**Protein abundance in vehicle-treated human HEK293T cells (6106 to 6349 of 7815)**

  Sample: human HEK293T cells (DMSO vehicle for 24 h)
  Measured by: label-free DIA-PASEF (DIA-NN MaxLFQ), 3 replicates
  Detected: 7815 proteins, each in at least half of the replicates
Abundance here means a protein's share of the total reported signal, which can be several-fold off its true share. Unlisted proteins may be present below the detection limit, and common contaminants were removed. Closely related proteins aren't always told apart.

{"Gene name": "SAP30", "Description": "Histone deacetylase complex subunit SAP30", "Share (ppm)": 11}
{"Gene name": "MED25", "Description": "Mediator of RNA polymerase II transcription subunit 25", "Share (ppm)": 11}
{"Gene name": "TBCK", "Description": "TBC domain-containing protein kinase-like protein", "Share (ppm)": 11}
{"Gene name": "IQSEC2", "Description": "IQ motif and SEC7 domain-containing protein 2", "Share (ppm)": 11}
{"Gene name": "GDE1", "Description": "Glycerophosphodiester phosphodiesterase 1", "Share (ppm)": 11}
{"Gene name": "MOCOS", "Description": "Molybdenum cofactor sulfurase", "Share (ppm)": 11}
{"Gene name": "ATP11A", "Description": "Phospholipid-transporting ATPase IH", "Share (ppm)": 11}
{"Gene name": "SERINC3", "Description": "Serine incorporator 3", "Share (ppm)": 11}
{"Gene name": "MCC", "Description": "Colorectal mutant cancer protein", "Share (ppm)": 11}
{"Gene name": "ZSCAN26", "Description": "Zinc finger and SCAN domain-containing protein 26", "Share (ppm)": 11}
{"Gene name": "RIC8B", "Description": "Chaperone Ric-8B", "Share (ppm)": 11}
{"Gene name": "E2F4", "Description": "Transcription factor E2F4", "Share (ppm)": 11}
{"Gene name": "ZNF507", "Description": "Zinc finger protein 507", "Share (ppm)": 11}
{"Gene name": "SPRYD3", "Description": "SPRY domain-containing protein 3", "Share (ppm)": 11}
{"Gene name": "MTMR4", "Description": "Phosphatidylinositol-3,5-bisphosphate 3-phosphatase MTMR4", "Share (ppm)": 11}
{"Gene name": "MRPS15", "Description": "Small ribosomal subunit protein uS15m", "Share (ppm)": 11}
{"Gene name": "SH3D19", "Description": "SH3 domain-containing protein 19", "Share (ppm)": 11}
{"Gene name": "RCAN3", "Description": "Calcipressin-3", "Share (ppm)": 11}
{"Gene name": "MAPRE3", "Description": "Microtubule-associated protein RP/EB family member 3", "Share (ppm)": 11}
{"Gene name": "MARCHF6", "Description": "E3 ubiquitin-protein ligase MARCHF6", "Share (ppm)": 11}
{"Gene name": "CDK5RAP2", "Description": "CDK5 regulatory subunit-associated protein 2", "Share (ppm)": 11}
{"Gene name": "MAPT", "Description": "Microtubule-associated protein tau", "Share (ppm)": 11}
{"Gene name": "CDC42EP4", "Description": "Cdc42 effector protein 4", "Share (ppm)": 11}
{"Gene name": "SYNJ2", "Description": "Synaptojanin-2", "Share (ppm)": 11}
{"Gene name": "COCH", "Description": "Cochlin", "Share (ppm)": 11}
{"Gene name": "SLC23A2", "Description": "Solute carrier family 23 member 2", "Share (ppm)": 11}
{"Gene name": "SLC4A5", "Description": "Electrogenic sodium bicarbonate cotransporter 4", "Share (ppm)": 11}
{"Gene name": "TRIM3", "Description": "Tripartite motif-containing protein 3", "Share (ppm)": 11}
{"Gene name": "CARD19", "Description": "Caspase recruitment domain-containing protein 19", "Share (ppm)": 11}
{"Gene name": "CLUAP1", "Description": "Clusterin-associated protein 1", "Share (ppm)": 11}
{"Gene name": "RFXAP", "Description": "Regulatory factor X-associated protein", "Share (ppm)": 11}
{"Gene name": "NAPRT", "Description": "Nicotinate phosphoribosyltransferase", "Share (ppm)": 11}
{"Gene name": "RNASET2", "Description": "Ribonuclease T2", "Share (ppm)": 11}
{"Gene name": "GRIP1", "Description": "Glutamate receptor-interacting protein 1", "Share (ppm)": 11}
{"Gene name": "GTF2H3", "Description": "General transcription factor IIH subunit 3", "Share (ppm)": 11}
{"Gene name": "HMBOX1", "Description": "Homeobox-containing protein 1", "Share (ppm)": 11}
{"Gene name": "ALG3", "Description": "Dol-P-Man:Man(5)GlcNAc(2)-PP-Dol alpha-1,3-mannosyltransferase", "Share (ppm)": 11}
{"Gene name": "BCL11A", "Description": "BCL11 transcription factor A", "Share (ppm)": 11}
{"Gene name": "PPP2R5B", "Description": "Serine/threonine-protein phosphatase 2A 56 kDa regulatory subunit beta isoform", "Share (ppm)": 11}
{"Gene name": "CCDC71L", "Description": "Coiled-coil domain-containing protein 71L", "Share (ppm)": 11}
{"Gene name": "LEF1", "Description": "Lymphoid enhancer-binding factor 1", "Share (ppm)": 11}
{"Gene name": "CBLL1", "Description": "E3 ubiquitin-protein ligase Hakai", "Share (ppm)": 11}
{"Gene name": "SCAPER", "Description": "S phase cyclin A-associated protein in the endoplasmic reticulum", "Share (ppm)": 11}
{"Gene name": "FBXO42", "Description": "F-box only protein 42", "Share (ppm)": 11}
{"Gene name": "USP42", "Description": "Ubiquitin carboxyl-terminal hydrolase 42", "Share (ppm)": 11}
{"Gene name": "GSE1", "Description": "Genetic suppressor element 1", "Share (ppm)": 11}
{"Gene name": "TNFRSF10B", "Description": "Tumor necrosis factor receptor superfamily member 10B", "Share (ppm)": 11}
{"Gene name": "CBR3", "Description": "Carbonyl reductase [NADPH] 3", "Share (ppm)": 11}
{"Gene name": "PKN3", "Description": "Serine/threonine-protein kinase N3", "Share (ppm)": 11}
{"Gene name": "NEXN", "Description": "Nexilin", "Share (ppm)": 11}
{"Gene name": "GPC3", "Description": "Glypican-3", "Share (ppm)": 11}
{"Gene name": "MCF2L", "Description": "Guanine nucleotide exchange factor DBS", "Share (ppm)": 11}
{"Gene name": "CCDC88A", "Description": "Girdin", "Share (ppm)": 11}
{"Gene name": "TTLL4", "Description": "Tubulin monoglutamylase TTLL4", "Share (ppm)": 11}
{"Gene name": "ZBTB7A", "Description": "Zinc finger and BTB domain-containing protein 7A", "Share (ppm)": 11}
{"Gene name": "RERE", "Description": "Arginine-glutamic acid dipeptide repeats protein", "Share (ppm)": 11}
{"Gene name": "ZMIZ2", "Description": "Zinc finger MIZ domain-containing protein 2", "Share (ppm)": 11}
{"Gene name": "SNX33", "Description": "Sorting nexin-33", "Share (ppm)": 11}
{"Gene name": "MAPK8", "Description": "Mitogen-activated protein kinase 8", "Share (ppm)": 11}
{"Gene name": "RMI1", "Description": "RecQ-mediated genome instability protein 1", "Share (ppm)": 11}
{"Gene name": "PLEKHF2", "Description": "Pleckstrin homology domain-containing family F member 2", "Share (ppm)": 11}
{"Gene name": "TTF1", "Description": "Transcription termination factor 1", "Share (ppm)": 11}
{"Gene name": "CAPN15", "Description": "Calpain-15", "Share (ppm)": 11}
{"Gene name": "ZFP64", "Description": "Zinc finger protein 64", "Share (ppm)": 11}
{"Gene name": "HEMK1", "Description": "MTRF1L release factor glutamine methyltransferase", "Share (ppm)": 11}
{"Gene name": "FBXO38", "Description": "F-box only protein 38", "Share (ppm)": 11}
{"Gene name": "SERPINF1", "Description": "Pigment epithelium-derived factor", "Share (ppm)": 11}
{"Gene name": "RAB27A", "Description": "Ras-related protein Rab-27A", "Share (ppm)": 11}
{"Gene name": "GOLGA1", "Description": "Golgin subfamily A member 1", "Share (ppm)": 11}
{"Gene name": "LRRC42", "Description": "Leucine-rich repeat-containing protein 42", "Share (ppm)": 11}
{"Gene name": "SLC39A6", "Description": "Zinc transporter ZIP6", "Share (ppm)": 11}
{"Gene name": "HS6ST2", "Description": "Heparan-sulfate 6-O-sulfotransferase 2", "Share (ppm)": 11}
{"Gene name": "TMEM63B", "Description": "Mechanosensitive cation channel TMEM63B", "Share (ppm)": 11}
{"Gene name": "FLT1", "Description": "Vascular endothelial growth factor receptor 1", "Share (ppm)": 11}
{"Gene name": "CEP72", "Description": "Centrosomal protein of 72 kDa", "Share (ppm)": 11}
{"Gene name": "MAP4K2", "Description": "Mitogen-activated protein kinase kinase kinase kinase 2", "Share (ppm)": 11}
{"Gene name": "SEPTIN5", "Description": "Septin-5", "Share (ppm)": 11}
{"Gene name": "EPHB4", "Description": "Ephrin type-B receptor 4", "Share (ppm)": 11}
{"Gene name": "PCMTD2", "Description": "Protein-L-isoaspartate O-methyltransferase domain-containing protein 2", "Share (ppm)": 11}
{"Gene name": "TRIM71", "Description": "E3 ubiquitin-protein ligase TRIM71", "Share (ppm)": 11}
{"Gene name": "AHCYL2", "Description": "Adenosylhomocysteinase 3", "Share (ppm)": 11}
{"Gene name": "HUS1", "Description": "Checkpoint protein HUS1", "Share (ppm)": 11}
{"Gene name": "PCGF1", "Description": "Polycomb group RING finger protein 1", "Share (ppm)": 11}
{"Gene name": "APTX", "Description": "Aprataxin", "Share (ppm)": 11}
{"Gene name": "ALKBH6", "Description": "Probable RNA/DNA demethylase ALKBH6", "Share (ppm)": 11}
{"Gene name": "ZNF639", "Description": "Zinc finger protein 639", "Share (ppm)": 11}
{"Gene name": "HCFC2", "Description": "Host cell factor 2", "Share (ppm)": 11}
{"Gene name": "IPP", "Description": "Actin-binding protein IPP", "Share (ppm)": 11}
{"Gene name": "OSBPL10", "Description": "Oxysterol-binding protein-related protein 10", "Share (ppm)": 11}
{"Gene name": "ZNF451", "Description": "E3 SUMO-protein ligase ZNF451", "Share (ppm)": 11}
{"Gene name": "ERCC8", "Description": "DNA excision repair protein ERCC-8", "Share (ppm)": 11}
{"Gene name": "MLXIP", "Description": "MLX-interacting protein", "Share (ppm)": 11}
{"Gene name": "ZNF770", "Description": "Zinc finger protein 770", "Share (ppm)": 11}
{"Gene name": "TFAP2C", "Description": "Transcription factor AP-2 gamma", "Share (ppm)": 11}
{"Gene name": "BACH1", "Description": "Transcription regulator protein BACH1", "Share (ppm)": 11}
{"Gene name": "E2F6", "Description": "Transcription factor E2F6", "Share (ppm)": 11}
{"Gene name": "LCOR", "Description": "Ligand-dependent corepressor", "Share (ppm)": 11}
{"Gene name": "CRTC1", "Description": "CREB-regulated transcription coactivator 1", "Share (ppm)": 11}
{"Gene name": "FRAS1", "Description": "Extracellular matrix organizing protein FRAS1", "Share (ppm)": 11}
{"Gene name": "CHTF8", "Description": "Chromosome transmission fidelity protein 8 homolog", "Share (ppm)": 11}
{"Gene name": "UNC93B1", "Description": "Protein unc-93 homolog B1", "Share (ppm)": 11}
{"Gene name": "EHD2", "Description": "EH domain-containing protein 2", "Share (ppm)": 11}
{"Gene name": "ILRUN", "Description": "Protein ILRUN", "Share (ppm)": 11}
{"Gene name": "RBM20", "Description": "RNA-binding protein 20", "Share (ppm)": 11}
{"Gene name": "HOOK2", "Description": "Protein Hook homolog 2", "Share (ppm)": 11}
{"Gene name": "ITFG2", "Description": "KICSTOR complex protein ITFG2", "Share (ppm)": 11}
{"Gene name": "PAM", "Description": "Peptidyl-glycine alpha-amidating monooxygenase", "Share (ppm)": 11}
{"Gene name": "ZC3H8", "Description": "Zinc finger CCCH domain-containing protein 8", "Share (ppm)": 11}
{"Gene name": "PWWP3A", "Description": "PWWP domain-containing DNA repair factor 3A", "Share (ppm)": 11}
{"Gene name": "DCLK1", "Description": "Serine/threonine-protein kinase DCLK1", "Share (ppm)": 11}
{"Gene name": "SNRK", "Description": "SNF-related serine/threonine-protein kinase", "Share (ppm)": 11}
{"Gene name": "CYB5D2", "Description": "Neuferricin", "Share (ppm)": 11}
{"Gene name": "LRIG2", "Description": "Leucine-rich repeats and immunoglobulin-like domains protein 2", "Share (ppm)": 11}
{"Gene name": "SHKBP1", "Description": "SH3KBP1-binding protein 1", "Share (ppm)": 11}
{"Gene name": "SLC43A2", "Description": "Large neutral amino acids transporter small subunit 4", "Share (ppm)": 11}
{"Gene name": "TTC14", "Description": "Tetratricopeptide repeat protein 14", "Share (ppm)": 11}
{"Gene name": "NEK2", "Description": "Serine/threonine-protein kinase Nek2", "Share (ppm)": 11}
{"Gene name": "TRMT61B", "Description": "tRNA (adenine(58)-N(1))-methyltransferase, mitochondrial", "Share (ppm)": 11}
{"Gene name": "TRPC4AP", "Description": "Short transient receptor potential channel 4-associated protein", "Share (ppm)": 11}
{"Gene name": "SH3GL2", "Description": "Endophilin-A1", "Share (ppm)": 11}
{"Gene name": "RAB3A", "Description": "Ras-related protein Rab-3A", "Share (ppm)": 11}
{"Gene name": "CDK18", "Description": "Cyclin-dependent kinase 18", "Share (ppm)": 11}
{"Gene name": "TMEM106B", "Description": "Transmembrane protein 106B", "Share (ppm)": 11}
{"Gene name": "KLHL25", "Description": "Kelch-like protein 25", "Share (ppm)": 11}
{"Gene name": "LPP", "Description": "Lipoma-preferred partner", "Share (ppm)": 11}
{"Gene name": "MVB12B", "Description": "Multivesicular body subunit 12B", "Share (ppm)": 11}
{"Gene name": "OIP5", "Description": "Protein Mis18-beta", "Share (ppm)": 11}
{"Gene name": "TERF1", "Description": "Telomeric repeat-binding factor 1", "Share (ppm)": 11}
{"Gene name": "SLC25A21", "Description": "Mitochondrial 2-oxodicarboxylate carrier", "Share (ppm)": 11}
{"Gene name": "MIS18BP1", "Description": "Mis18-binding protein 1", "Share (ppm)": 11}
{"Gene name": "DIRAS1", "Description": "GTP-binding protein Di-Ras1", "Share (ppm)": 11}
{"Gene name": "PPP1R21", "Description": "Protein phosphatase 1 regulatory subunit 21", "Share (ppm)": 11}
{"Gene name": "ITGA4", "Description": "Integrin alpha-4", "Share (ppm)": 11}
{"Gene name": "ESPNL", "Description": "Espin-like protein", "Share (ppm)": 11}
{"Gene name": "DCBLD2", "Description": "Discoidin, CUB and LCCL domain-containing protein 2", "Share (ppm)": 11}
{"Gene name": "ATG13", "Description": "Autophagy-related protein 13", "Share (ppm)": 11}
{"Gene name": "CLTB", "Description": "Clathrin light chain B", "Share (ppm)": 11}
{"Gene name": "ADAT1", "Description": "tRNA-specific adenosine deaminase 1", "Share (ppm)": 11}
{"Gene name": "NBEAL1", "Description": "Neurobeachin-like protein 1", "Share (ppm)": 11}
{"Gene name": "CAMK1D", "Description": "Calcium/calmodulin-dependent protein kinase type 1D", "Share (ppm)": 11}
{"Gene name": "RTN1", "Description": "Reticulon-1", "Share (ppm)": 11}
{"Gene name": "CASZ1", "Description": "Zinc finger protein castor homolog 1", "Share (ppm)": 11}
{"Gene name": "SLX4", "Description": "Structure-specific endonuclease subunit SLX4", "Share (ppm)": 11}
{"Gene name": "ARHGAP11A", "Description": "Rho GTPase-activating protein 11A", "Share (ppm)": 11}
{"Gene name": "CRLF3", "Description": "Cytokine receptor-like factor 3", "Share (ppm)": 11}
{"Gene name": "ITPRIP", "Description": "Inositol 1,4,5-trisphosphate receptor-interacting protein", "Share (ppm)": 11}
{"Gene name": "KLHL20", "Description": "Kelch-like protein 20", "Share (ppm)": 11}
{"Gene name": "TRAF3", "Description": "TNF receptor-associated factor 3", "Share (ppm)": 11}
{"Gene name": "SH3BGRL2", "Description": "SH3 domain-binding glutamic acid-rich-like protein 2", "Share (ppm)": 11}
{"Gene name": "ADAMTS1", "Description": "A disintegrin and metalloproteinase with thrombospondin motifs 1", "Share (ppm)": 11}
{"Gene name": "ABTB3", "Description": "Ankyrin repeat- and BTB/POZ domain-containing protein 3", "Share (ppm)": 11}
{"Gene name": "DPP8", "Description": "Dipeptidyl peptidase 8", "Share (ppm)": 11}
{"Gene name": "KIF5A", "Description": "Kinesin heavy chain isoform 5A", "Share (ppm)": 11}
{"Gene name": "PTS", "Description": "6-pyruvoyl tetrahydrobiopterin synthase", "Share (ppm)": 11}
{"Gene name": "PIAS3", "Description": "E3 SUMO-protein ligase PIAS3", "Share (ppm)": 11}
{"Gene name": "GATAD1", "Description": "GATA zinc finger domain-containing protein 1", "Share (ppm)": 11}
{"Gene name": "CHKA", "Description": "Choline kinase alpha", "Share (ppm)": 11}
{"Gene name": "POMT2", "Description": "Protein O-mannosyl-transferase 2", "Share (ppm)": 11}
{"Gene name": "NUDT7", "Description": "Peroxisomal coenzyme A diphosphatase NUDT7", "Share (ppm)": 10}
{"Gene name": "CRY1", "Description": "Cryptochrome-1", "Share (ppm)": 10}
{"Gene name": "MIGA2", "Description": "Mitoguardin 2", "Share (ppm)": 10}
{"Gene name": "RCAN1", "Description": "Calcipressin-1", "Share (ppm)": 10}
{"Gene name": "RGS12", "Description": "Regulator of G-protein signaling 12", "Share (ppm)": 10}
{"Gene name": "GRAMD4", "Description": "GRAM domain-containing protein 4", "Share (ppm)": 10}
{"Gene name": "TIAM1", "Description": "Rho guanine nucleotide exchange factor TIAM1", "Share (ppm)": 10}
{"Gene name": "TADA1", "Description": "Transcriptional adapter 1", "Share (ppm)": 10}
{"Gene name": "PLEKHH3", "Description": "Pleckstrin homology domain-containing family H member 3", "Share (ppm)": 10}
{"Gene name": "MED13L", "Description": "Mediator of RNA polymerase II transcription subunit 13-like", "Share (ppm)": 10}
{"Gene name": "GARRE1", "Description": "Granule associated Rac and RHOG effector protein 1", "Share (ppm)": 10}
{"Gene name": "SORL1", "Description": "Sortilin-related receptor", "Share (ppm)": 10}
{"Gene name": "KIF3C", "Description": "Kinesin-like protein KIF3C", "Share (ppm)": 10}
{"Gene name": "UBAP2", "Description": "Ubiquitin-associated protein 2", "Share (ppm)": 10}
{"Gene name": "TSPAN15", "Description": "Tetraspanin-15", "Share (ppm)": 10}
{"Gene name": "SMYD4", "Description": "Protein-lysine N-methyltransferase SMYD4", "Share (ppm)": 10}
{"Gene name": "MRPL50", "Description": "Large ribosomal subunit protein mL50", "Share (ppm)": 10}
{"Gene name": "ZDHHC17", "Description": "Palmitoyltransferase ZDHHC17", "Share (ppm)": 10}
{"Gene name": "KGD4", "Description": "Alpha-ketoglutarate dehydrogenase component 4", "Share (ppm)": 10}
{"Gene name": "MORC4", "Description": "MORC family CW-type zinc finger protein 4", "Share (ppm)": 10}
{"Gene name": "TRIM5", "Description": "Tripartite motif-containing protein 5", "Share (ppm)": 10}
{"Gene name": "SLC25A52/SLC25A51", "Description": "Mitochondrial nicotinamide adenine dinucleotide transporter SLC25A52", "Share (ppm)": 10}
{"Gene name": "LRR1", "Description": "Leucine-rich repeat protein 1", "Share (ppm)": 10}
{"Gene name": "RASA3", "Description": "Ras GTPase-activating protein 3", "Share (ppm)": 10}
{"Gene name": "KBTBD11", "Description": "Kelch repeat and BTB domain-containing protein 11", "Share (ppm)": 10}
{"Gene name": "OTULINL", "Description": "Inactive ubiquitin thioesterase OTULINL", "Share (ppm)": 10}
{"Gene name": "TSPYL2", "Description": "Testis-specific Y-encoded-like protein 2", "Share (ppm)": 10}
{"Gene name": "KPTN", "Description": "KICSTOR complex protein kaptin", "Share (ppm)": 10}
{"Gene name": "FAM83H", "Description": "Protein FAM83H", "Share (ppm)": 10}
{"Gene name": "PRDM16", "Description": "Histone-lysine N-methyltransferase PRDM16", "Share (ppm)": 10}
{"Gene name": "TPCN1", "Description": "Two pore channel protein 1", "Share (ppm)": 10}
{"Gene name": "PCSK6", "Description": "Proprotein convertase subtilisin/kexin type 6", "Share (ppm)": 10}
{"Gene name": "TMEM87B", "Description": "Transmembrane protein 87B", "Share (ppm)": 10}
{"Gene name": "PXYLP1", "Description": "2-phosphoxylose phosphatase 1", "Share (ppm)": 10}
{"Gene name": "VEZT", "Description": "Vezatin", "Share (ppm)": 10}
{"Gene name": "MSRA", "Description": "Mitochondrial peptide methionine sulfoxide reductase", "Share (ppm)": 10}
{"Gene name": "HJURP", "Description": "Holliday junction recognition protein", "Share (ppm)": 10}
{"Gene name": "KBTBD8", "Description": "Kelch repeat and BTB domain-containing protein 8", "Share (ppm)": 10}
{"Gene name": "SNAPC2", "Description": "snRNA-activating protein complex subunit 2", "Share (ppm)": 10}
{"Gene name": "SAV1", "Description": "Protein salvador homolog 1", "Share (ppm)": 10}
{"Gene name": "MKRN1", "Description": "E3 ubiquitin-protein ligase makorin-1", "Share (ppm)": 10}
{"Gene name": "RSRC1", "Description": "Serine/Arginine-related protein 53", "Share (ppm)": 10}
{"Gene name": "UCK1", "Description": "Uridine-cytidine kinase 1", "Share (ppm)": 10}
{"Gene name": "MLX", "Description": "Max-like protein X", "Share (ppm)": 10}
{"Gene name": "TAF1B", "Description": "TATA box-binding protein-associated factor RNA polymerase I subunit B", "Share (ppm)": 10}
{"Gene name": "TP53I3", "Description": "Quinone oxidoreductase PIG3", "Share (ppm)": 10}
{"Gene name": "TMEM237", "Description": "Transmembrane protein 237", "Share (ppm)": 10}
{"Gene name": "EYA4", "Description": "Protein phosphatase EYA4", "Share (ppm)": 10}
{"Gene name": "PTP4A3", "Description": "Protein tyrosine phosphatase type IVA 3", "Share (ppm)": 10}
{"Gene name": "RTL8A", "Description": "Retrotransposon Gag-like protein 8A", "Share (ppm)": 10}
{"Gene name": "BSCL2", "Description": "Seipin", "Share (ppm)": 10}
{"Gene name": "RAD17", "Description": "Cell cycle checkpoint protein RAD17", "Share (ppm)": 10}
{"Gene name": "ALX4", "Description": "Homeobox protein aristaless-like 4", "Share (ppm)": 10}
{"Gene name": "ICE1", "Description": "Little elongation complex subunit 1", "Share (ppm)": 10}
{"Gene name": "IFT80", "Description": "Intraflagellar transport protein 80 homolog", "Share (ppm)": 10}
{"Gene name": "TRAF7", "Description": "E3 ubiquitin-protein ligase TRAF7", "Share (ppm)": 10}
{"Gene name": "PFKFB4", "Description": "6-phosphofructo-2-kinase/fructose-2,6-bisphosphatase 4", "Share (ppm)": 10}
{"Gene name": "ZNF791", "Description": "Zinc finger protein 791", "Share (ppm)": 10}
{"Gene name": "RLIM", "Description": "E3 ubiquitin-protein ligase RLIM", "Share (ppm)": 10}
{"Gene name": "DUSP7", "Description": "Dual specificity protein phosphatase 7", "Share (ppm)": 10}
{"Gene name": "NDUFA7", "Description": "NADH dehydrogenase [ubiquinone] 1 alpha subcomplex subunit 7", "Share (ppm)": 10}
{"Gene name": "SLC6A9", "Description": "Sodium- and chloride-dependent glycine transporter 1", "Share (ppm)": 10}
{"Gene name": "R3HDM2", "Description": "R3H domain-containing protein 2", "Share (ppm)": 10}
{"Gene name": "SLC25A35", "Description": "Solute carrier family 25 member 35", "Share (ppm)": 10}
{"Gene name": "CCDC106", "Description": "Coiled-coil domain-containing protein 106", "Share (ppm)": 10}
{"Gene name": "NUDT10", "Description": "Diphosphoinositol polyphosphate phosphohydrolase 3-alpha", "Share (ppm)": 10}
{"Gene name": "SRXN1", "Description": "Sulfiredoxin-1", "Share (ppm)": 10}
{"Gene name": "NLGN1", "Description": "Neuroligin-1", "Share (ppm)": 10}
{"Gene name": "TOPORS", "Description": "E3 ubiquitin-protein ligase Topors", "Share (ppm)": 10}
{"Gene name": "ZNF512B", "Description": "Zinc finger protein 512B", "Share (ppm)": 10}
{"Gene name": "SYT1", "Description": "Synaptotagmin-1", "Share (ppm)": 10}
{"Gene name": "SNX12", "Description": "Sorting nexin-12", "Share (ppm)": 10}
{"Gene name": "MB21D2", "Description": "Nucleotidyltransferase MB21D2", "Share (ppm)": 10}
{"Gene name": "UNK", "Description": "RING finger protein unkempt homolog", "Share (ppm)": 10}
{"Gene name": "CKAP2L", "Description": "Cytoskeleton-associated protein 2-like", "Share (ppm)": 10}
{"Gene name": "ZBTB1", "Description": "Zinc finger and BTB domain-containing protein 1", "Share (ppm)": 10}
{"Gene name": "XPA", "Description": "DNA repair protein complementing XP-A cells", "Share (ppm)": 10}
{"Gene name": "CNOT6", "Description": "CCR4-NOT transcription complex subunit 6", "Share (ppm)": 10}
{"Gene name": "UGGT2", "Description": "UDP-glucose:glycoprotein glucosyltransferase 2", "Share (ppm)": 10}
{"Gene name": "TDRD3", "Description": "Tudor domain-containing protein 3", "Share (ppm)": 10}
{"Gene name": "SIK3", "Description": "Serine/threonine-protein kinase SIK3", "Share (ppm)": 10}
{"Gene name": "KLRG2", "Description": "Killer cell lectin-like receptor subfamily G member 2", "Share (ppm)": 10}
{"Gene name": "USP20", "Description": "Ubiquitin carboxyl-terminal hydrolase 20", "Share (ppm)": 10}
{"Gene name": "ABHD5", "Description": "1-acylglycerol-3-phosphate O-acyltransferase ABHD5", "Share (ppm)": 10}
{"Gene name": "FAM234B", "Description": "Protein FAM234B", "Share (ppm)": 10}
{"Gene name": "ABITRAM", "Description": "Protein Abitram", "Share (ppm)": 10}